# 2-Ketoisovaleric acid

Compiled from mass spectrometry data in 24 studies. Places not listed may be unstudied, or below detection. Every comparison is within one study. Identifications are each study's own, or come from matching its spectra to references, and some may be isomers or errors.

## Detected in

blood plasma (Homo sapiens)	4 studies
cerebral cortex (Mus musculus)	2 studies
blood plasma (Bos taurus)	1 study
uterine fluid (Bos taurus)	1 study
cultured cells (Escherichia coli)	1 study
HepG2 cells (Homo sapiens)	1 study
jejunum lumen (Homo sapiens)	1 study
intestinal lumen (Homo sapiens)	1 study
stool (Homo sapiens)	1 study
multiple myeloma cells (Homo sapiens)	1 study
tumor interstitial fluid (Mus musculus)	1 study
blood plasma (Mus musculus)	1 study
cecal contents (Mus musculus)	1 study
stress erythroid progenitors (Mus musculus)	1 study
tumor-associated myeloid cells (Mus musculus)	1 study
bone marrow-derived macrophages (Mus musculus)	1 study
feces (Mus musculus)	1 study
blood plasma (Rattus norvegicus)	1 study
cecal microbiota (microbial community)	1 study

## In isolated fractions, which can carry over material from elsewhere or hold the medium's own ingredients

HL-1 cells, culture medium (Mus musculus)	2 studies
C2C12 myotubes, culture medium (Mus musculus)	1 study

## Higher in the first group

Altered Schaedler Flora colonization vs germ-free, in feces of adult C57BL/6 mice: 3.5× (n=7)
specific-pathogen-free microbiota vs germ-free, in feces of adult C57BL/6 mice: 2.4× (n=6)